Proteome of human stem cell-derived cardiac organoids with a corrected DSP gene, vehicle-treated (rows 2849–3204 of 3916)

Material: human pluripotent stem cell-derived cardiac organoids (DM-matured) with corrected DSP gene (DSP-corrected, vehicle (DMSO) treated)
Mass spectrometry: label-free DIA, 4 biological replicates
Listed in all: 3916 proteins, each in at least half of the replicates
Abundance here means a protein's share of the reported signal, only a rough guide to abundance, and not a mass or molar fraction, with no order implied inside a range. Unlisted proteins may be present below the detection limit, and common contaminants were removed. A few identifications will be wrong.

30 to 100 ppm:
RAC-alpha serine/threonine-protein kinase (AKT1) [P31749]
Arfaptin-1 (ARFIP1) [P53367]
Tyrosine-protein kinase BAZ1B (BAZ1B) [Q9UIG0]
Caspase-5 (CASP5/CASP4) [P51878]
Caspase-6 (CASP6) [P55212]
ER membrane protein complex subunit 8 (EMC8) [O43402]
Exosome complex component RRP45 (EXOSC9) [Q06265]
F-box only protein 7 (FBXO7) [Q9Y3I1]
Glycerophosphodiester phosphodiesterase 1 (GDE1) [Q9NZC3]
General transcription factor 3C polypeptide 5 (GTF3C5) [Q9Y5Q8]
Integral membrane protein 2C (ITM2C) [Q9NQX7]
Importin subunit alpha-5 (KPNA1) [P52294]
Dual specificity mitogen-activated protein kinase kinase 6 (MAP2K6) [P52564]
Transport and Golgi organization protein 1 homolog (MIA3) [Q5JRA6]
Metastasis-associated protein MTA3 (MTA3) [Q9BTC8]
SH2/SH3 adapter protein NCK1 (NCK1) [P16333]
U8 snoRNA-decapping enzyme (NUDT16) [Q96DE0]
3-oxoacyl-[acyl-carrier-protein] synthase, mitochondrial (OXSM) [Q9NWU1]
Retinal rod rhodopsin-sensitive cGMP 3',5'-cyclic phosphodiesterase subunit delta (PDE6D) [O43924]
5'-AMP-activated protein kinase subunit beta-1 (PRKAB1) [Q9Y478]
Transcriptional regulator QRICH1 (QRICH1) [Q2TAL8]
Oligoribonuclease, mitochondrial (REXO2) [Q9Y3B8]
Protein S100-A8 (S100A8) [P05109]
Solute carrier family 12 member 7 (SLC12A7) [Q9Y666]
Choline transporter-like protein 2 (SLC44A2) [Q8IWA5]
SWI/SNF complex subunit SMARCC1 (SMARCC1) [Q92922]
Testis-expressed protein 10 (TEX10) [Q9NXF1]
Gamma-tubulin complex component 2 (TUBGCP2) [Q9BSJ2]
Uveal autoantigen with coiled-coil domains and ankyrin repeats (UACA) [Q9BZF9]
(E3-independent) E2 ubiquitin-conjugating enzyme (UBE2O) [Q9C0C9]
Ubiquitin domain-containing protein UBFD1 (UBFD1) [O14562]
Ubiquitin-fold modifier-conjugating enzyme 1 (UFC1) [Q9Y3C8]
Vacuolar protein sorting-associated protein 33B (VPS33B) [Q9H267]
DNA repair protein XRCC1 (XRCC1) [P18887]

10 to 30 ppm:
Angio-associated migratory cell protein (AAMP) [Q13685]
Protein AAR2 homolog (AAR2) [Q9Y312]
ATP-binding cassette sub-family B member 10, mitochondrial (ABCB10) [Q9NRK6]
Iron-sulfur clusters transporter ABCB7, mitochondrial (ABCB7) [O75027]
ATP-binding cassette sub-family D member 1 (ABCD1) [P33897]
Abl interactor 2 (ABI2) [Q9NYB9]
Peroxisomal acyl-coenzyme A oxidase 1 (ACOX1) [Q15067]
Peroxisomal acyl-coenzyme A oxidase 3 (ACOX3) [O15254]
Malonate--CoA ligase ACSF3, mitochondrial (ACSF3) [Q4G176]
Activity-dependent neuroprotector homeobox protein (ADNP) [Q9H2P0]
2-aminoethanethiol dioxygenase (ADO) [Q96SZ5]
Protein argonaute-2 (AGO2) [Q9UKV8]
RNA demethylase ALKBH5 (ALKBH5) [Q6P6C2]
Amphiphysin (AMPH) [P49418]
Ankyrin repeat domain-containing protein 1 (ANKRD1) [Q15327]
AP-3 complex subunit mu-1 (AP3M1) [Q9Y2T2]
AP-3 complex subunit sigma-1 (AP3S1) [Q92572]
Amyloid beta precursor protein binding family B member 1 (APBB1) [O00213]
Amyloid beta precursor like protein 2 (APLP2) [Q06481]
RNA helicase aquarius (AQR) [O60306]
Rho guanine nucleotide exchange factor 2 (ARHGEF2) [Q92974]
E3 ubiquitin-protein ligase ARIH2 (ARIH2) [O95376]
Protein ARK2N (ARK2N) [Q96B23]
Tether containing UBX domain for GLUT4 (ASPSCR1) [Q9BZE9]
ATPase family AAA domain-containing protein 3B (ATAD3B) [Q5T9A4]
Ubiquitin-like modifier-activating enzyme ATG7 (ATG7) [O95352]
Copper transport protein ATOX1 (ATOX1) [O00244]
Polyamine-transporting ATPase 13A3 (ATP13A3) [Q9H7F0]
Ataxin-2 (ATXN2) [Q99700]
Breast cancer anti-estrogen resistance protein 1 (BCAR1) [P56945]
Carotenoid-cleaving dioxygenase, mitochondrial (BCO2) [Q9BYV7]
Betaine--homocysteine S-methyltransferase 1 (BHMT) [Q93088]
Ribosome biogenesis protein BOP1 (BOP1) [Q14137]
Golgi-resident adenosine 3',5'-bisphosphate 3'-phosphatase (BPNT2) [Q9NX62]
BRO1 domain-containing protein BROX (BROX) [Q5VW32]
Protein BUD31 homolog (BUD31) [P41223]
Calcium-binding protein 39-like (CAB39L) [Q9H9S4]
Cell adhesion molecule 4 (CADM4) [Q8NFZ8]
Peripheral plasma membrane protein CASK (CASK) [O14936]
Coiled-coil and C2 domain-containing protein 1A (CC2D1A) [Q6P1N0]
Coiled-coil domain-containing protein 90B, mitochondrial (CCDC90B) [Q9GZT6]
Cyclin-Y (CCNY) [Q8ND76]
CD2-associated protein (CD2AP) [Q9Y5K6]
CDKN2A-interacting protein (CDKN2AIP) [Q9NXV6]
Centrin-2 (CETN2) [P41208]
CGG triplet repeat-binding protein 1 (CGGBP1) [Q9UFW8]
Calcium homeostasis endoplasmic reticulum protein (CHERP) [Q8IWX8]
Charged multivesicular body protein 2a (CHMP2A) [O43633]
Carbohydrate sulfotransferase 14 (CHST14) [Q8NCH0]
Citramalyl-CoA lyase, mitochondrial (CLYBL) [Q8N0X4]
Protein canopy homolog 4 (CNPY4) [Q8N129]
Contactin-associated protein 1 (CNTNAP1) [P78357]
Conserved oligomeric Golgi complex subunit 3 (COG3) [Q96JB2]
Collagen alpha-1(XV) chain (COL15A1) [P39059]
COMM domain-containing protein 2 (COMMD2) [Q86X83]
Carboxypeptidase Q (CPQ) [Q9Y646]
Cleavage and polyadenylation specificity factor subunit 2 (CPSF2) [Q9P2I0]
Carnitine O-palmitoyltransferase 1, muscle isoform (CPT1B) [Q92523]
Protein cereblon (CRBN) [Q96SW2]
Cyclic AMP-responsive element-binding protein 1 (CREB1) [P16220]
Crooked neck-like protein 1 (CRNKL1) [Q9BZJ0]
Beta-crystallin B1 (CRYBB1) [P53674]
Lambda-crystallin homolog (CRYL1) [Q9Y2S2]
Casein kinase I isoform epsilon (CSNK1E/CSNK1D) [P49674]
dCTP pyrophosphatase 1 (DCTPP1) [Q9H773]
ATP-dependent RNA helicase DDX3Y (DDX3Y) [O15523]
Probable ATP-dependent RNA helicase DDX47 (DDX47) [Q9H0S4]
Sphingolipid delta(4)-desaturase DES1 (DEGS1) [O15121]
Dehydrogenase/reductase SDR family member 7 (DHRS7) [Q9Y394]
DnaJ homolog subfamily B member 2 (DNAJB2) [P25686]
DnaJ homolog subfamily C member 3 (DNAJC3) [Q13217]
DnaJ homolog subfamily C member 7 (DNAJC7) [Q99615]
DNA (cytosine-5)-methyltransferase 3A (DNMT3A) [Q9Y6K1]
Dipeptidyl peptidase 9 (DPP9) [Q86TI2]
Dermatopontin (DPT) [Q07507]
Dystrobrevin alpha (DTNA) [Q9Y4J8]
Dual specificity protein phosphatase 23 (DUSP23) [Q9BVJ7]
Segment polarity protein dishevelled homolog DVL-2 (DVL2/DVL3) [O14641]
Dual specificity tyrosine-phosphorylation-regulated kinase 1A (DYRK1A) [Q13627]
Selenocysteine-specific elongation factor (EEFSEC) [P57772]
Eukaryotic translation initiation factor 2A (EIF2A) [Q9BY44]
Translation initiation factor eIF2B subunit beta (EIF2B2) [P49770]
Eukaryotic translation initiation factor 4E type 2 (EIF4E2) [O60573]
Elongator complex protein 3 (ELP3) [Q9H9T3]
ER membrane protein complex subunit 3 (EMC3) [Q9P0I2]
Bifunctional epoxide hydrolase 2 (EPHX2) [P34913]
Epiplakin (EPPK1) [P58107]
Epidermal growth factor receptor substrate 15 (EPS15) [P42566]
Endoplasmic reticulum-Golgi intermediate compartment protein 2 (ERGIC2) [Q96RQ1]
Endoplasmic reticulum lectin 1 (ERLEC1) [Q96DZ1]
Exonuclease 3'-5' domain-containing protein 2 (EXD2) [Q9NVH0]
Exosome complex component 10 (EXOSC10) [Q01780]
Exosome complex component RRP43 (EXOSC8) [Q96B26]
Junctional adhesion molecule A (F11R) [Q9Y624]
FAS-associated factor 1 (FAF1) [Q9UNN5]
Protein NOXP20 (FAM114A1) [Q8IWE2]
Protein FAM50A (FAM50A/FAM50B) [Q14320]
Protein FAM98A (FAM98A) [Q8NCA5]
Squalene synthase (FDFT1) [P37268]
Peptidyl-prolyl cis-trans isomerase FKBP7 (FKBP7) [Q9Y680]
Plasma alpha-L-fucosidase (FUCA2) [Q9BTY2]
GDP-fucose protein O-fucosyltransferase 4 (FUT11) [Q495W5]
Polypeptide N-acetylgalactosaminyltransferase 2 (GALNT2) [Q10471]
Transcription factor GATA-4 (GATA4) [P43694]
Glutamyl-tRNA(Gln) amidotransferase subunit B, mitochondrial (GATB) [O75879]
Golgi to ER traffic protein 4 homolog (GET4) [Q7L5D6]
Mannose-1-phosphate guanylyltransferase regulatory subunit alpha (GMPPA) [Q96IJ6]
Guanine nucleotide-binding protein G(i) subunit alpha-1 (GNAI1) [P63096]
Guanine nucleotide-binding protein subunit beta-4 (GNB4) [Q9HAV0]
Glucosamine-6-phosphate deaminase 2 (GNPDA2) [Q8TDQ7]
Golgin subfamily A member 3 (GOLGA3) [Q08378]
Golgi-associated PDZ and coiled-coil motif-containing protein (GOPC) [Q9HD26]
Golgi SNAP receptor complex member 2 (GOSR2) [O14653]
Glycerol-3-phosphate acyltransferase 3 (GPAT3) [Q53EU6]
Glutamate-rich WD repeat-containing protein 1 (GRWD1) [Q9BQ67]
Hyaluronan and proteoglycan link protein 1 (HAPLN1) [P10915]
Histidine--tRNA ligase, mitochondrial (HARS2) [P49590]
HBS1-like protein (HBS1L) [Q9Y450]
Protein deacetylase HDAC6 (HDAC6) [Q9UBN7]
E3 ubiquitin-protein ligase HECTD3 (HECTD3) [Q5T447]
Protein Hikeshi (HIKESHI) [Q53FT3]
Homer protein homolog 1 (HOMER1) [Q86YM7]
Protein Hook homolog 3 (HOOK3) [Q86VS8]
Intraflagellar transport protein 27 homolog (IFT27) [Q9BW83]
Immunoglobulin superfamily member 3 (IGSF3) [O75054]
Inhibitor of nuclear factor kappa-B kinase-interacting protein (IKBIP) [Q70UQ0]
Inverted formin-2 (INF2) [Q27J81]
Inositol polyphosphate-5-phosphatase A (INPP5A) [Q14642]
Iron-sulfur cluster assembly enzyme ISCU (ISCU) [Q9H1K1]
Ubiquitin-like protein ISG15 (ISG15) [P05161]
E3 ubiquitin-protein ligase Itchy homolog (ITCH) [Q96J02]
Integrin alpha-1 (ITGA1) [P56199]
Integrin alpha-3 (ITGA3) [P26006]
Protein IWS1 homolog (IWS1) [Q96ST2]
Junctophilin-1 (JPH1) [Q9HDC5]
Kelch repeat and BTB domain-containing protein 11 (KBTBD11) [O94819]
GTPase KRas (KRAS/HRAS) [P01116]
La-related protein 4B (LARP4B) [Q92615]
Probable D-lactate dehydrogenase, mitochondrial (LDHD) [Q86WU2]
LIM and cysteine-rich domains protein 1 (LMCD1) [Q9NZU5]
Lysophospholipid acyltransferase LPCAT4 (LPCAT4) [Q643R3]
Lipopolysaccharide-responsive and beige-like anchor protein (LRBA) [P50851]
Leucine-rich repeat-containing protein 20 (LRRC20) [Q8TCA0]
Leucine-rich repeat-containing protein 57 (LRRC57) [Q8N9N7]
E3 ubiquitin-protein ligase LRSAM1 (LRSAM1) [Q6UWE0]
U6 snRNA-associated Sm-like protein LSm1 (LSM1) [O15116]
Complex III assembly factor LYRM7 (LYRM7) [Q5U5X0]
Cation-dependent mannose-6-phosphate receptor (M6PR) [P20645]
Alpha-mannosidase 2C1 (MAN2C1) [Q9NTJ4]
Homeobox protein Meis3 (MEIS3/MEIS3P1/MEIS3P2) [Q99687]
Protein MEMO1 (MEMO1) [Q9Y316]
N(6)-adenosine-methyltransferase non-catalytic subunit METTL14 (METTL14) [Q9HCE5]
Methyltransferase-like 26 (METTL26) [Q96S19]
Microsomal glutathione S-transferase 1 (MGST1) [P10620]
Alternative protein MKKS (MKKS) [Q9HB66]
Matrix metalloproteinase-23 (MMP23B) [O75900]
MMS19 nucleotide excision repair protein homolog (MMS19) [Q96T76]
MOB kinase activator 2 (MOB2) [Q70IA6]
Metallophosphoesterase MPPED2 (MPPED2) [Q15777]
Large ribosomal subunit protein bL27m (MRPL27) [Q9P0M9]
Large ribosomal subunit protein bL35m (MRPL35) [Q9NZE8]
Small ribosomal subunit protein uS12m (MRPS12) [O15235]
Small ribosomal subunit protein mS33 (MRPS33) [Q9Y291]
Ribosome-recycling factor, mitochondrial (MRRF) [Q96E11]
RNA-binding protein Musashi homolog 1 (MSI1) [O43347]
Mitochondrial fission process protein 1 (MTFP1) [Q9UDX5]
Translation initiation factor IF-3, mitochondrial (MTIF3) [Q9H2K0]
Myosin light chain 6B (MYL6B) [P14649]
Myoferlin (MYOF) [Q9NZM1]
N-alpha-acetyltransferase 25, NatB auxiliary subunit (NAA25) [Q14CX7]
RNA cytidine acetyltransferase (NAT10) [Q9H0A0]
Neurochondrin (NCDN) [Q9UBB6]
Cytoplasmic protein NCK2 (NCK2) [O43639]
Nuclear receptor coactivator 5 (NCOA5) [Q9HCD5]
Complex I intermediate-associated protein 30, mitochondrial (NDUFAF1) [Q9Y375]
Protein arginine methyltransferase NDUFAF7, mitochondrial (NDUFAF7) [Q7L592]
Nectin-2 (NECTIN2) [Q92692]
E3 ubiquitin-protein ligase NEDD4 (NEDD4) [P46934]
Negative elongation factor B (NELFB) [Q8WX92]
Negative elongation factor C/D (NELFCD) [Q8IXH7]
Sialidase-1 (NEU1) [Q99519]
NF-kappa-B inhibitor-interacting Ras-like protein 2 (NKIRAS2) [Q9NYR9]
RNA-binding protein Nova-2 (NOVA2/NOVA1) [Q9UNW9]
Neuropilin-1 (NRP1) [O14786]
Cytosolic 5'-nucleotidase 3A (NT5C3A) [Q9H0P0]
NudC domain-containing protein 3 (NUDCD3) [Q8IVD9]
Nucleoporin p58/p45 (NUP58) [Q9BVL2]
Nuclear pore complex protein Nup85 (NUP85) [Q9BW27]
OCIA domain-containing protein 2 (OCIAD2) [Q56VL3]
Protein O-GlcNAcase (OGA) [O60502]
Oxysterol-binding protein-related protein 8 (OSBPL8) [Q9BZF1]
OTU domain-containing protein 4 (OTUD4) [Q01804]
Oxidoreductase NAD-binding domain-containing protein 1 (OXNAD1) [Q96HP4]
Prolyl 4-hydroxylase subunit alpha-2 (P4HA2) [O15460]
Peptidyl-glycine alpha-amidating monooxygenase (PAM) [P19021]
Beta-parvin (PARVB) [Q9HBI1]
Pre-B-cell leukemia transcription factor 1 (PBX1/PBX2) [P40424]
Pericentriolar material 1 protein (PCM1) [Q15154]
Procollagen C-endopeptidase enhancer 1 (PCOLCE) [Q15113]
[Pyruvate dehydrogenase (acetyl-transferring)] kinase isozyme 3, mitochondrial (PDK3) [Q15120]
PDZ domain-containing protein 11 (PDZD11) [Q5EBL8]
Peroxisomal biogenesis factor 19 (PEX19) [P40855]
Peroxisomal targeting signal 1 receptor (PEX5) [P50542]
Glucose 1,6-bisphosphate synthase (PGM2L1) [Q6PCE3]
Phosphatidylinositol 4-kinase alpha (PI4KA) [P42356]
GPI-anchor transamidase component PIGS (PIGS) [Q96S52]
Phospholipase B-like 1 (PLBD1) [Q6P4A8]
Calcium-independent phospholipase A2-gamma (PNPLA8) [Q9NP80]
Protein O-glucosyltransferase 2 (POGLUT2) [Q6UW63]
Protein O-glucosyltransferase 3 (POGLUT3) [Q7Z4H8]
POTE ankyrin domain family member B2 (POTEB2/POTEA/POTEE/…) [H3BUK9]
Amidophosphoribosyltransferase (PPAT) [Q06203]
Phosphopantothenoylcysteine decarboxylase (PPCDC) [Q96CD2]
Peptidyl-prolyl cis-trans isomerase-like 3 (PPIL3) [Q9H2H8]
Serine/threonine-protein phosphatase 1 regulatory subunit 10 (PPP1R10) [Q96QC0]
Phostensin (PPP1R18) [Q6NYC8]
Serine/threonine-protein phosphatase 2A 56 kDa regulatory subunit gamma isoform (PPP2R5C) [Q13362]
Serine/threonine-protein phosphatase 4 regulatory subunit 3A (PPP4R3A) [Q6IN85]
Prolargin (PRELP) [P51888]
U4/U6 small nuclear ribonucleoprotein Prp3 (PRPF3) [O43395]
Protein PRRC2A (PRRC2A) [P48634]
Protein PRRC2B (PRRC2B) [Q5JSZ5]
Protein PRRC2C (PRRC2C) [Q9Y520]
Inactive serine protease 35 (PRSS35) [Q8N3Z0]
Phosphatidylglycerophosphatase and protein-tyrosine phosphatase 1 (PTPMT1) [Q8WUK0]
Tyrosine-protein phosphatase non-receptor type 21 (PTPN21) [Q16825]
Receptor-type tyrosine-protein phosphatase alpha (PTPRA) [P18433]
Paxillin (PXN) [P49023]
Ras-related protein Rab-24 (RAB24) [Q969Q5]
Ras-related protein Rab-31 (RAB31) [Q13636]
Rab GTPase-binding effector protein 2 (RABEP2) [Q9H5N1]
Ras-related protein Ral-B (RALB) [P11234]
Rap guanine nucleotide exchange factor 1 (RAPGEF1) [Q13905]
Ras GTPase-activating protein 1 (RASA1) [P20936]
Retinoblastoma-binding protein 5 (RBBP5) [Q15291]
Reticulocalbin-3 (RCN3) [Q96D15]
Retinol dehydrogenase 13 (RDH13) [Q8NBN7]
Protein RER1 (RER1) [O15258]
Replication factor C subunit 4 (RFC4) [P35249]
RAB7A-interacting MON1-CCZ1 complex subunit 1 (RIMOC1) [A6NDU8]
Ribosomal oxygenase 1 (RIOX1) [Q9H6W3]
Ribonuclease H2 subunit C (RNASEH2C) [Q8TDP1]
E3 ubiquitin-protein ligase RNF123 (RNF123) [Q5XPI4]
Rho-associated protein kinase 1 (ROCK1) [Q13464]
Ribulose-phosphate 3-epimerase (RPE) [Q96AT9]
Regulation of nuclear pre-mRNA domain-containing protein 1A (RPRD1A) [Q96P16]
Ribosomal protein S6 kinase alpha-3 (RPS6KA3) [P51812]
Remodeling and spacing factor 1 (RSF1) [Q96T23]
RWD domain-containing protein 4 (RWDD4) [Q6NW29]
NAD(+) hydrolase SARM1 (SARM1) [Q6SZW1]
Sodium channel protein type 5 subunit alpha (SCN5A) [Q14524]
Protein transport protein Sec24B (SEC24B) [O95487]
Protein transport protein Sec24D (SEC24D) [O94855]
Sideroflexin-4 (SFXN4) [Q6P4A7]
Sphingosine-1-phosphate lyase 1 (SGPL1) [O95470]
Tyrosine-protein phosphatase non-receptor type substrate 1 (SIRPA) [P78324]
Superkiller complex protein 3 (SKIC3) [Q6PGP7]
Serine/threonine-protein kinase SMG1 (SMG1) [Q96Q15]
Survival of motor neuron-related-splicing factor 30 (SMNDC1) [O75940]
Sphingomyelin phosphodiesterase 4 (SMPD4) [Q9NXE4]
Sorbin and SH3 domain-containing protein 1 (SORBS1) [Q9BX66]
Spermatogenesis-associated protein 20 (SPATA20) [Q8TB22]
Serine palmitoyltransferase 1 (SPTLC1) [O15269]
Squalene monooxygenase (SQLE) [Q14534]
Sarcalumenin (SRL) [Q86TD4]
SRSF protein kinase 2 (SRPK2) [P78362]
Signal recognition particle receptor subunit alpha (SRPRA) [P08240]
Cohesin subunit SA-1 (STAG1) [Q8WVM7]
Stromal interaction molecule 1 (STIM1) [Q13586]
Serine/threonine-protein kinase 25 (STK25) [O00506]
Serine/threonine-protein kinase 3 (STK3) [Q13188]
Striatin-interacting protein 1 (STRIP1) [Q5VSL9]
Syntaxin-18 (STX18) [Q9P2W9]
Syntaxin-4 (STX4) [Q12846]
Syntaxin-binding protein 3 (STXBP3) [O00186]
Sulfotransferase 1A1 (SULT1A1/SULT1A2) [P50225]
Switch-associated protein 70 (SWAP70) [Q9UH65]
Symplekin (SYMPK) [Q92797]
Nesprin-1 (SYNE1) [Q8NF91]
Nesprin-2 (SYNE2) [Q8WXH0]
Protein TANC1 (TANC1) [Q9C0D5]
TBC1 domain family member 15 (TBC1D15) [Q8TC07]
Tubulin-specific chaperone C (TBCC) [Q15814]
Transcription elongation factor A protein 3 (TCEA3) [O75764]
Transcriptional enhancer factor TEF-4 (TEAD2/TEAD3/TEAD1/…) [Q15562]
Peroxynitrite isomerase THAP4 (THAP4) [Q8WY91]
THO complex subunit 2 (THOC2) [Q8NI27]
THO complex subunit 3 (THOC3) [Q96J01]
THUMP domain-containing protein 1 (THUMPD1) [Q9NXG2]
Cytotoxic granule associated RNA binding protein TIA1 (TIA1) [P31483]
Mitochondrial import inner membrane translocase subunit Tim10 (TIMM10) [P62072]
Mitochondrial import inner membrane translocase subunit Tim17-B (TIMM17B) [O60830]
Tolloid-like protein 2 (TLL2) [Q9Y6L7]
Transportin-3 (TNPO3) [Q9Y5L0]
Tumor protein D52 (TPD52) [P55327]
Trafficking protein particle complex subunit 3 (TRAPPC3) [O43617]
E3 ubiquitin-protein ligase TRIM47 (TRIM47) [Q96LD4]
CCA tRNA nucleotidyltransferase 1, mitochondrial (TRNT1) [Q96Q11]
TSC22 domain family protein 2 (TSC22D2) [O75157]
Thymidylate synthase (TYMS) [P04818]
Ubiquitin conjugation factor E4 A (UBE4A) [Q14139]
Ubiquitin conjugation factor E4 B (UBE4B) [O95155]
Ubiquitin-like domain-containing CTD phosphatase 1 (UBLCP1) [Q8WVY7]
E3 ubiquitin-protein ligase UBR3 (UBR3) [Q6ZT12]
UBX domain-containing protein 6 (UBXN6) [Q9BZV1]
UBX domain-containing protein 7 (UBXN7) [O94888]
Ufm1-specific protease 2 (UFSP2) [Q9NUQ7]
Uracil-DNA glycosylase (UNG) [P13051]
Ubiquitin carboxyl-terminal hydrolase 15 (USP15) [Q9Y4E8]
Ubiquitin carboxyl-terminal hydrolase 24 (USP24) [Q9UPU5]
Vitamin K epoxide reductase complex subunit 1 (VKORC1) [Q9BQB6]
Intermembrane lipid transfer protein VPS13C (VPS13C) [Q709C8]
Vitronectin (VTN) [P04004]
WASH complex subunit 5 (WASHC5) [Q12768]
WD repeat-containing protein 13 (WDR13) [Q9H1Z4]
WD repeat-containing protein 5 (WDR5) [P61964]
YTH domain-containing family protein 3 (YTHDF3) [Q7Z739]
Zinc finger CCCH domain-containing protein 11A (ZC3H11A) [O75152]
Zinc finger CCCH-type antiviral protein 1 (ZC3HAV1) [Q7Z2W4]
Zinc finger CCHC domain-containing protein 3 (ZCCHC3) [Q9NUD5]
CAAX prenyl protease 1 homolog (ZMPSTE24) [O75844]
Zinc finger MYM-type protein 2 (ZMYM2) [Q9UBW7]